## TG 16:1_18:1_22:6

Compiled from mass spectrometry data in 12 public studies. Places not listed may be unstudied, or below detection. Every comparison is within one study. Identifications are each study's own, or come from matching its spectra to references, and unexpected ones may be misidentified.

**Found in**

- ear skin (Mus musculus) | 2 studies
- Angus cells (Canis lupus familiaris) | 1 study
- CML6M cells (Canis lupus familiaris) | 1 study
- CMT12 cells (Canis lupus familiaris) | 1 study
- CMT27 cells (Canis lupus familiaris) | 1 study
- Moresco cells (Canis lupus familiaris) | 1 study
- Nike cells (Canis lupus familiaris) | 1 study
- OSA8 cells (Canis lupus familiaris) | 1 study
- A375 cells (Homo sapiens) | 1 study
- HCT116 spheroids (Homo sapiens) | 1 study
- HT-29 spheroids (Homo sapiens) | 1 study
- U2OS cells (Homo sapiens) | 1 study
- MIA PaCa-2 cells (Homo sapiens) | 1 study
- Hep3B cells (Homo sapiens) | 1 study
- adipocyte spheroids (Homo sapiens) | 1 study
- white adipose tissue (Homo sapiens) | 1 study
- blood plasma (Mus musculus) | 1 study
- CD8+ T cells (Mus musculus) | 1 study
- perigonadal white adipose tissue (Mus musculus) | 1 study

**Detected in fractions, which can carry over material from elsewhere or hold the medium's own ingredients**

- skeletal muscle, mitochondria (Mus musculus) | 1 study

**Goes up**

- human HCT 116 colorectal cancer spheroids; cerulenin (IC50, 48 h) vs control: 2.1× (n=5)
- human U2OS osteosarcoma cells expressing Dmr-PERK; dimerizer (24 h) vs untreated: 2.2× (n=3)

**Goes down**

- ear skin of mice at 8 weeks of age; Spade vs wild type at 8 weeks: 1.7× (n=4)
- ear skin of mice at 10 weeks of age; Spade vs wild type at 10 weeks: 3.7× (n=3)
- perigonadal white adipose tissue of adult mice; adipocyte-specific ATGL knockout vs control: 3.5× (n=4)